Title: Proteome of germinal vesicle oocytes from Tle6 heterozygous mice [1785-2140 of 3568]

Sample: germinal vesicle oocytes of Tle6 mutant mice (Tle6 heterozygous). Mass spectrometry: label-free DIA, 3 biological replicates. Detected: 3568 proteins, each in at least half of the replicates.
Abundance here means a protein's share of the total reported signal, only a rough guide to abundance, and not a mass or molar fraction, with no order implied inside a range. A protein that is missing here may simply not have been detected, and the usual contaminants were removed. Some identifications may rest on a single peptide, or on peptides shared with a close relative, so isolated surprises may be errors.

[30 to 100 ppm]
- Abcb7 (Iron-sulfur clusters transporter ABCB7, mitochondrial)
- Abcb9 (ABC-type oligopeptide transporter ABCB9)
- Acacb (Acetyl-CoA carboxylase 2)
- Acy1 (Aminoacylase-1)
- Ado (2-aminoethanethiol dioxygenase)
- Ankfy1 (Rabankyrin-5)
- Anxa1 (Annexin A1)
- Ap3s1 (AP-3 complex subunit sigma-1)
- Arg1 (Arginase-1)
- Armc8 (Armadillo repeat-containing protein 8)
- Atg12 (Ubiquitin-like protein ATG12)
- Atp1b1 (Sodium/potassium-transporting ATPase subunit beta-1)
- Atp6v0c (V-type proton ATPase 16 kDa proteolipid subunit c)
- Bnip1 (Vesicle transport protein SEC20)
- Bpnt1 (3'(2'),5'-bisphosphate nucleotidase 1)
- Cacybp (Calcyclin-binding protein)
- Capns1 (Calpain small subunit 1)
- Ccno (Cyclin-O)
- Cldn4 (Claudin-4)
- Cnot11 (CCR4-NOT transcription complex subunit 11)
- Cog6 (Conserved oligomeric Golgi complex subunit 6)
- Cpox (Oxygen-dependent coproporphyrinogen-III oxidase, mitochondrial)
- Cpsf1 (Cleavage and polyadenylation specificity factor subunit 1)
- Cpsf2 (Cleavage and polyadenylation specificity factor subunit 2)
- Cthrc1 (Collagen triple helix repeat-containing protein 1)
- Dbnl (Drebrin-like protein)
- Ddx42 (ATP-dependent RNA helicase DDX42)
- Eif1 (Eukaryotic translation initiation factor 1)
- Emc6 (ER membrane protein complex subunit 6)
- Erh (Enhancer of rudimentary homolog)
- Exoc1 (Exocyst complex component 1)
- Fasn (Fatty acid synthase)
- Gid8 (Glucose-induced degradation protein 8 homolog)
- Got1 (Aspartate aminotransferase, cytoplasmic)
- Gpcpd1 (Glycerophosphocholine phosphodiesterase GPCPD1)
- Gsdma (Gasdermin-A)
- Gstk1 (Glutathione S-transferase kappa 1)
- Hbs1l (HBS1-like protein)
- Hras (GTPase HRas)
- Hsdl1 (Inactive hydroxysteroid dehydrogenase-like protein 1)
- Ilf2 (Interleukin enhancer-binding factor 2)
- Itgav (Integrin alpha-V)
- Kctd3 (BTB/POZ domain-containing protein KCTD3)
- Kyat3 (Kynurenine--oxoglutarate transaminase 3)
- Lrpprc (Leucine-rich PPR motif-containing protein, mitochondrial)
- Lztfl1 (Leucine zipper transcription factor-like protein 1)
- Men1 (Menin)
- Mff (Mitochondrial fission factor)
- Mif (Macrophage migration inhibitory factor)
- Mydgf (Myeloid-derived growth factor)
- Nckap1 (Nck-associated protein 1)
- Ndufa1 (NADH dehydrogenase [ubiquinone] 1 alpha subcomplex subunit 1)
- Ndufa5 (NADH dehydrogenase [ubiquinone] 1 alpha subcomplex subunit 5)
- Ndufa6 (NADH dehydrogenase [ubiquinone] 1 alpha subcomplex subunit 6)
- Nktr (NK-tumor recognition protein)
- Nop56 (Nucleolar protein 56)
- Parp1 (Poly [ADP-ribose] polymerase 1)
- Pdap1 (28 kDa heat- and acid-stable phosphoprotein)
- Pdcd10 (Programmed cell death protein 10)
- Pih1d1 (PIH1 domain-containing protein 1)
- Pik3cb (Phosphatidylinositol 4,5-bisphosphate 3-kinase catalytic subunit beta isoform)
- Ppm1a (Protein phosphatase 1A)
- Prkd1 (Serine/threonine-protein kinase D1)
- Prodh (Proline dehydrogenase 1, mitochondrial)
- Psen1 (Presenilin-1)
- Psme3 (Proteasome activator complex subunit 3)
- Ranbp3 (Ran-binding protein 3)
- Ranbp9 (Ran-binding protein 9)
- Rictor (Rapamycin-insensitive companion of mTOR)
- Rmdn1 (Regulator of microtubule dynamics protein 1)
- Rnf220 (E3 ubiquitin-protein ligase Rnf220)
- Scg3 (Secretogranin-3)
- Sema4d (Semaphorin-4D)
- Smad2 (Mothers against decapentaplegic homolog 2)
- Spcs2 (Signal peptidase complex subunit 2)
- Spry4 (Protein sprouty homolog 4)
- Srp54 (Signal recognition particle subunit SRP54)
- Srp68 (Signal recognition particle subunit SRP68)
- Tbc1d9b (TBC1 domain family member 9B)
- Thnsl1 (Threonine synthase-like 1)
- Tln1 (Talin-1)
- Tomm40 (Mitochondrial import receptor subunit TOM40 homolog)
- Trappc1 (Trafficking protein particle complex subunit 1)
- Trappc11 (Trafficking protein particle complex subunit 11)
- Tsnax (Translin-associated protein X)
- Tspan18 (Tetraspanin-18)
- Ttc4 (Tetratricopeptide repeat protein 4)
- Txn (Thioredoxin)
- Ube2q2 (Ubiquitin-conjugating enzyme E2 Q2)
- Ubr2 (E3 ubiquitin-protein ligase UBR2)
- Ubr3 (E3 ubiquitin-protein ligase UBR3)
- Wdtc1 (WD and tetratricopeptide repeats protein 1)
- Zbtb8os (Protein archease)
- Znrd2 (Protein ZNRD2)

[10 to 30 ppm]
- Acad9 (Complex I assembly factor ACAD9, mitochondrial)
- Acadl (Long-chain specific acyl-CoA dehydrogenase, mitochondrial)
- Acadm (Medium-chain specific acyl-CoA dehydrogenase, mitochondrial)
- Acp6 (Lysophosphatidic acid phosphatase type 6)
- Actl6a (Actin-like protein 6A)
- Add1 (Alpha-adducin)
- Agpat1 (1-acyl-sn-glycerol-3-phosphate acyltransferase alpha)
- Agpat2 (1-acyl-sn-glycerol-3-phosphate acyltransferase beta)
- Ahcyl1 (S-adenosylhomocysteine hydrolase-like protein 1)
- Alkbh7 (Alpha-ketoglutarate-dependent dioxygenase alkB homolog 7, mitochondrial)
- Alyref (THO complex subunit 4)
- Amn1 (Protein AMN1 homolog)
- Ankrd17 (Ankyrin repeat domain-containing protein 17)
- Anxa4 (Annexin A4)
- Ap1s1 (AP-1 complex subunit sigma-1A)
- Ap3d1 (AP-3 complex subunit delta-1)
- Arf4 (ADP-ribosylation factor 4)
- Arhgap12 (Rho GTPase-activating protein 12)
- Arhgef7 (Rho guanine nucleotide exchange factor 7)
- Arln (Sarcoplasmic/endoplasmic reticulum calcium ATPase regulator ARLN)
- Armc1 (Armadillo repeat-containing protein 1)
- Atox1 (Copper transport protein ATOX1)
- Atp11c (Phospholipid-transporting ATPase 11C)
- Atp6v0a2 (V-type proton ATPase 116 kDa subunit a 2)
- Atp6v1f (V-type proton ATPase subunit F)
- Atp9a (Probable phospholipid-transporting ATPase IIA)
- B3galnt1 (UDP-GalNAc:beta-1,3-N-acetylgalactosaminyltransferase 1)
- Becn1 (Beclin-1)
- Bet1 (BET1 homolog)
- Bspry (B box and SPRY domain-containing protein)
- Capn7 (Calpain-7)
- Carm1 (Histone-arginine methyltransferase CARM1)
- Cd2bp2 (CD2 antigen cytoplasmic tail-binding protein 2)
- Cdc25b (M-phase inducer phosphatase 2)
- Cdh1 (Cadherin-1)
- Chek1 (Serine/threonine-protein kinase Chk1)
- Chid1 (Chitinase domain-containing protein 1)
- Ciao1 (Probable cytosolic iron-sulfur protein assembly protein CIAO1)
- Cks2 (Cyclin-dependent kinases regulatory subunit 2)
- Clcc1 (Chloride channel CLIC-like protein 1)
- Cops7b (COP9 signalosome complex subunit 7b)
- Cox16 (Cytochrome c oxidase assembly protein COX16 homolog, mitochondrial)
- Cox7a2l (Cytochrome c oxidase subunit 7A2-like, mitochondrial)
- Crlf3 (Cytokine receptor-like factor 3)
- Csnk2a2 (Casein kinase II subunit alpha')
- Cutc (Copper homeostasis protein cutC homolog)
- Dab2 (Disabled homolog 2)
- Dazl (Deleted in azoospermia-like)
- Dclk2 (Serine/threonine-protein kinase DCLK2)
- Ddx41 (Probable ATP-dependent RNA helicase DDX41)
- Dennd11 (DENN domain-containing protein 11)
- Dera (Deoxyribose-phosphate aldolase)
- Dnajb4 (DnaJ homolog subfamily B member 4)
- Dock9 (Dedicator of cytokinesis protein 9)
- Dop1a (Protein DOP1A)
- Drg1 (Developmentally-regulated GTP-binding protein 1)
- Edf1 (Endothelial differentiation-related factor 1)
- Eif2b2 (Translation initiation factor eIF2B subunit beta)
- Eif4a2 (Eukaryotic initiation factor 4A-II)
- Eipr1 (EARP and GARP complex-interacting protein 1)
- Emc2 (ER membrane protein complex subunit 2)
- Enpp5 (Ectonucleotide pyrophosphatase/phosphodiesterase family member 5)
- Entpd1 (Ectonucleoside triphosphate diphosphohydrolase 1)
- Espl1 (Separin)
- Etfdh (Electron transfer flavoprotein-ubiquinone oxidoreductase, mitochondrial)
- Fam98a (Protein FAM98A)
- Fbl (rRNA 2'-O-methyltransferase fibrillarin)
- Fdx1 (Adrenodoxin, mitochondrial)
- Fdxr (NADPH:adrenodoxin oxidoreductase, mitochondrial)
- Fech (Ferrochelatase, mitochondrial)
- Flad1 (FAD synthase)
- Fmr1 (Fragile X messenger ribonucleoprotein 1)
- Fv4 (MLV-related proviral Env polyprotein)
- Galk1 (Galactokinase)
- Gcdh (Glutaryl-CoA dehydrogenase, mitochondrial)
- Get4 (Golgi to ER traffic protein 4 homolog)
- Gltp (Glycolipid transfer protein)
- Golph3 (Golgi phosphoprotein 3)
- Gpat2 (Glycerol-3-phosphate acyltransferase 2, mitochondrial)
- Gsn (Gelsolin)
- Gtf2b (Transcription initiation factor IIB)
- Gtse1 (G2 and S phase-expressed protein 1)
- H1-3 (Histone H1.3)
- H2bc1 (Histone H2B type 1-A)
- Hccs (Holocytochrome c-type synthase)
- Hdhd5 (Haloacid dehalogenase-like hydrolase domain-containing 5)
- Heatr6 (HEAT repeat-containing protein 6)
- Hspa1l (Heat shock 70 kDa protein 1-like)
- Iap (IgE-binding protein)
- Ifitm3 (Interferon-induced transmembrane protein 3)
- Igf2r (Cation-independent mannose-6-phosphate receptor)
- Igsf3 (Immunoglobulin superfamily member 3)
- Itm2b (Integral membrane protein 2B)
- Kcmf1 (E3 ubiquitin-protein ligase KCMF1)
- Kif4 (Chromosome-associated kinesin KIF4)
- Klhl13 (Kelch-like protein 13)
- Kpna3 (Importin subunit alpha-4)
- Kras (GTPase KRas)
- Krt8 (Keratin, type II cytoskeletal 8)
- Lclat1 (Lysocardiolipin acyltransferase 1)
- Lgalsl2 (Galectin-like protein 2)
- Lhpp (Phospholysine phosphohistidine inorganic pyrophosphate phosphatase)
- Lmnb1 (Lamin-B1)
- Lrch4 (Leucine-rich repeat and calponin homology domain-containing protein 4)
- Lsm14a (Protein LSM14 homolog A)
- Lsm5 (U6 snRNA-associated Sm-like protein LSm5)
- Luc7l3 (Luc7-like protein 3)
- M6pr (Cation-dependent mannose-6-phosphate receptor)
- Magoh/Magohb (Protein mago nashi homolog)
- Man2c1 (Alpha-mannosidase 2C1)
- Map1b (Microtubule-associated protein 1B)
- Mapk8 (Mitogen-activated protein kinase 8)
- Mapk9 (Mitogen-activated protein kinase 9)
- Mgat4a (Alpha-1,3-mannosyl-glycoprotein 4-beta-N-acetylglucosaminyltransferase A)
- Mlf2 (Myeloid leukemia factor 2)
- Mon2 (Protein MON2 homolog)
- Mospd1 (Motile sperm domain-containing protein 1)
- Mpc1 (Mitochondrial pyruvate carrier 1)
- Mprip (Myosin phosphatase Rho-interacting protein)
- mt-Co3 (Cytochrome c oxidase subunit 3)
- Mta3 (Metastasis-associated protein MTA3)
- Mtarc2 (Mitochondrial amidoxime reducing component 2)
- Mtfr1l (Mitochondrial fission regulator 1-like)
- Mto1 (5-taurinomethyluridine-[tRNA] synthase subunit MTO1, mitochondrial)
- Mtor (Serine/threonine-protein kinase mTOR)
- Mtx2 (Metaxin-2)
- Mycbp2 (E3 ubiquitin-protein ligase MYCBP2)
- Nap1l1 (Nucleosome assembly protein 1-like 1)
- Napg (Gamma-soluble NSF attachment protein)
- Nccrp1 (F-box only protein 50)
- Ndufa12 (NADH dehydrogenase [ubiquinone] 1 alpha subcomplex subunit 12)
- Ndufs4 (NADH dehydrogenase [ubiquinone] iron-sulfur protein 4, mitochondrial)
- Ndufs6 (NADH dehydrogenase [ubiquinone] iron-sulfur protein 6, mitochondrial)
- Nfu1 (NFU1 iron-sulfur cluster scaffold homolog, mitochondrial)
- Ngef (Ephexin-1)
- Nkiras1 (NF-kappa-B inhibitor-interacting Ras-like protein 1)
- Nmral1 (NmrA-like family domain-containing protein 1)
- Nmt1 (Glycylpeptide N-tetradecanoyltransferase 1)
- Npr2 (Atrial natriuretic peptide receptor 2)
- Nptn (Neuroplastin)
- Ntmt1 (N-terminal Xaa-Pro-Lys N-methyltransferase 1)
- Nubpl (Iron-sulfur cluster transfer protein NUBPL)
- Nudcd2 (NudC domain-containing protein 2)
- Nup133 (Nuclear pore complex protein Nup133)
- Nup214 (Nuclear pore complex protein Nup214)
- Nutf2 (Nuclear transport factor 2)
- Ogt (UDP-N-acetylglucosamine--peptide N-acetylglucosaminyltransferase 110 kDa subunit)
- Oog1 (Oogenesin-1)
- Oser1 (Oxidative stress-responsive serine-rich protein 1)
- Ostc (Oligosaccharyltransferase complex subunit OSTC)
- Pals2 (Protein PALS2)
- Pard3 (Partitioning defective 3 homolog)
- Pcnp (PEST proteolytic signal-containing nuclear protein)
- Pdlim7 (PDZ and LIM domain protein 7)
- Pelo (Protein pelota homolog)
- Pelp1 (Proline-, glutamic acid- and leucine-rich protein 1)
- Pex3 (Peroxisomal biogenesis factor 3)
- Pex6 (Peroxisomal ATPase PEX6)
- Pigt (GPI-anchor transamidase component PIGT)
- Pin1 (Peptidyl-prolyl cis-trans isomerase NIMA-interacting 1)
- Pip4k2a (Phosphatidylinositol 5-phosphate 4-kinase type-2 alpha)
- Pip4k2c (Phosphatidylinositol 5-phosphate 4-kinase type-2 gamma)
- Plp1 (Myelin proteolipid protein)
- Pmm1 (Phosphomannomutase 1)
- Pnpla6 (Patatin-like phospholipase domain-containing protein 6)
- Pold2 (DNA polymerase delta subunit 2)
- Ppm1f (Protein phosphatase 1F)
- Ppp1r2 (Protein phosphatase inhibitor 2)
- Ppp6r3 (Serine/threonine-protein phosphatase 6 regulatory subunit 3)
- Ppt1 (Palmitoyl-protein thioesterase 1)
- Prmt5 (Protein arginine N-methyltransferase 5)
- Prrc1 (Protein PRRC1)
- Psme3ip1 (PSME3-interacting protein)
- Q3UE31 (Uncharacterized protein KIAA0930 homolog)
- Rabgap1 (Rab GTPase-activating protein 1)
- Rbm14 (RNA-binding protein 14)
- Rbm8a (RNA-binding protein 8A)
- Retreg3 (Reticulophagy regulator 3)
- Rfc4 (Replication factor C subunit 4)
- Rimkla (N-acetylaspartylglutamate synthase A)
- Rnf170 (E3 ubiquitin-protein ligase RNF170)
- Rnf25 (E3 ubiquitin-protein ligase RNF25)
- Rnf34 (E3 ubiquitin-protein ligase RNF34)
- Rnh1 (Ribonuclease inhibitor)
- Rpap3 (RNA polymerase II-associated protein 3)
- Rpe (Ribulose-phosphate 3-epimerase)
- Sap18 (Histone deacetylase complex subunit SAP18)
- Sbds (Ribosome maturation protein SBDS)
- Scamp2 (Secretory carrier-associated membrane protein 2)
- Scarb1 (Scavenger receptor class B member 1)
- Sec61g (Protein transport protein Sec61 subunit gamma)
- Sec62 (Translocation protein SEC62)
- Selenof (Selenoprotein F)
- Septin3 (Neuronal-specific septin-3)
- Serpina1a/Serpina1c (Alpha-1-antitrypsin 1-1)
- Serpinb6 (Serpin B6)
- Sf3a1 (Splicing factor 3A subunit 1)
- Sh3glb1 (Endophilin-B1)
- Sirt5 (NAD-dependent protein deacylase sirtuin-5, mitochondrial)
- Slc18a2 (Synaptic vesicular amine transporter)
- Slc25a11 (Mitochondrial 2-oxoglutarate/malate carrier protein)
- Slc38a5 (Sodium-coupled neutral amino acid transporter 5)
- Smarca2 (SWI/SNF-related matrix-associated actin-dependent regulator of chromatin subfamily A member 2)
- Smarcb1 (SWI/SNF-related matrix-associated actin-dependent regulator of chromatin subfamily B member 1)
- Smarce1 (SWI/SNF-related matrix-associated actin-dependent regulator of chromatin subfamily E member 1)
- Snap23 (Synaptosomal-associated protein 23)
- Snap47 (Synaptosomal-associated protein 47)
- Snrnp200 (U5 small nuclear ribonucleoprotein 200 kDa helicase)
- Snrnp70 (U1 small nuclear ribonucleoprotein 70 kDa)
- Sorbs2 (Sorbin and SH3 domain-containing protein 2)
- Spryd7 (SPRY domain-containing protein 7)
- Sptan1 (Spectrin alpha chain, non-erythrocytic 1)
- Sptbn1 (Spectrin beta chain, non-erythrocytic 1)
- Sqstm1 (Sequestosome-1)
- Ssh3 (Protein phosphatase Slingshot homolog 3)
- Ssr3 (Translocon-associated protein subunit gamma)
- Stam2 (Signal transducing adapter molecule 2)
- Stk24 (Serine/threonine-protein kinase 24)
- Stx8 (Syntaxin-8)
- Stxbp2 (Syntaxin-binding protein 2)
- Sympk (Symplekin)
- Synj2bp (Synaptojanin-2-binding protein)
- Syvn1 (E3 ubiquitin-protein ligase synoviolin)
- Taf7 (Transcription initiation factor TFIID subunit 7)
- Tanc1 (Protein TANC1)
- Tbc1d1 (TBC1 domain family member 1)
- Tex2 (Testis-expressed protein 2)
- Tln2 (Talin-2)
- Tm9sf1 (Transmembrane 9 superfamily member 1)
- Tmed2 (Transmembrane emp24 domain-containing protein 2)
- Tmem43 (Transmembrane protein 43)
- Tmod3 (Tropomodulin-3)
- Tmx1 (Thioredoxin-related transmembrane protein 1)
- Tnfaip8 (Tumor necrosis factor alpha-induced protein 8)
- Tnks1bp1 (182 kDa tankyrase-1-binding protein)
- Trappc2l (Trafficking protein particle complex subunit 2-like protein)
- Trnt1 (CCA tRNA nucleotidyltransferase 1, mitochondrial)
- Tsfm (Elongation factor Ts, mitochondrial)
- Tsg101 (Tumor susceptibility gene 101 protein)
- Tspan14 (Tetraspanin-14)
- Ttc38 (Tetratricopeptide repeat protein 38)
- Txlna (Alpha-taxilin)
- U2af1 (Splicing factor U2AF 35 kDa subunit)
- U2af2 (Splicing factor U2AF 65 kDa subunit)
- Ubl4a (Ubiquitin-like protein 4A)
- Ublcp1 (Ubiquitin-like domain-containing CTD phosphatase 1)
- Ubxn7 (UBX domain-containing protein 7)
- Ufc1 (Ubiquitin-fold modifier-conjugating enzyme 1)
- Ugdh (UDP-glucose 6-dehydrogenase)
- Umps (Uridine 5'-monophosphate synthase)
- Usp46 (Ubiquitin carboxyl-terminal hydrolase 46)
- Uvrag (UV radiation resistance-associated protein)
- Vipas39 (Spermatogenesis-defective protein 39 homolog)
- Vps13a (Intermembrane lipid transfer protein VPS13A)
- Vps13c (Intermembrane lipid transfer protein VPS13C)
- Vps33b (Vacuolar protein sorting-associated protein 33B)
- Wasf2 (Actin-binding protein WASF2)
- Yars2 (Tyrosine--tRNA ligase, mitochondrial)
- Ypel5 (Protein yippee-like 5)
- Zfand2b (AN1-type zinc finger protein 2B)
- Znf511 (Zinc finger protein 511)
- Zpr1 (Zinc finger protein ZPR1)